Title: Drosophila melanogaster Lrpprc2 EG:BACN32G11.3 protein

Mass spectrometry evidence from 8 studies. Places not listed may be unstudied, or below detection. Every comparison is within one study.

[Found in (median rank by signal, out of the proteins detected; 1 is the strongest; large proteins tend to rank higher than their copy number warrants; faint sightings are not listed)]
* larva; rank 650 of 5000 (1 study)
* prepupa; rank 950 of 6900 (1 study)
* flight muscle; rank 610 of 2200 (1 study)
* head; rank 2800 of 5300 (3 studies, 2500 to 3300)
* testis; rank 3000 of 5700 (1 study)

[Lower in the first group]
* salm knockdown vs wild type [indirect flight muscles of adult Drosophila melanogaster]: 2x (n=2)

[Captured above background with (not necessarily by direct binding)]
* UV crosslinked vs non-crosslinked [oligo-dT polyA+ RNA pull-downs from Drosophila S2 cells]: 12x (n=3)

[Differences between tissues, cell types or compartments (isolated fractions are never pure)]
* jump muscle vs flight muscle [Drosophila melanogaster]: 4.4x lower (n=2)